## Bos taurus CXADR, Coxsackievirus and adenovirus receptor homolog

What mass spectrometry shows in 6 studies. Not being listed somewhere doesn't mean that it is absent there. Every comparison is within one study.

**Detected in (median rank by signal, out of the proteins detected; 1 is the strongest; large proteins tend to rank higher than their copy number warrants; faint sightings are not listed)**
• testis  no. 1000 of 4400 (1 study)
• kidney  no. 1800 of 5200 (1 study)
• arcuate nucleus  no. 2300 of 4300 (1 study)
• MDBK cells  no. 2100 of 3100 (1 study)

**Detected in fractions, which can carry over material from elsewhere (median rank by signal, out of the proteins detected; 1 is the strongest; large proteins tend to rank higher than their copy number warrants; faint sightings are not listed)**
• lens cortex, insoluble fraction  no. 81 of 1200 (1 study)
• rod outer segments, membranes  no. 520 of 2900 (1 study)

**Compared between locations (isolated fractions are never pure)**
• outer cortex region 1 vs outer cortex region 2, in insoluble fraction of lens cortex fiber cells from bovine lenses: 2.3x lower (n=4)
• outer cortex region 2 vs inner cortex, in insoluble fraction of lens cortex fiber cells from bovine lenses: 1.9x higher (n=4)